eEF1A lysine and N-terminal methyltransferase (METTL13), Bos taurus

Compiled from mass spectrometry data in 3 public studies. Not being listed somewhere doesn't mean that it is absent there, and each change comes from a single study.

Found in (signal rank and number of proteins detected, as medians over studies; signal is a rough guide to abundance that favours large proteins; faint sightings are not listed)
• MDBK cells (Bos taurus with Caprine alphaherpesvirus 1)  no. 920 of 3100 (1 study)
• MDBK cells  no. 940 of 3100 (1 study)
• blastocyst  no. 1400 of 2300 (1 study)
• granulosa cells  no. 2500 of 4100 (1 study)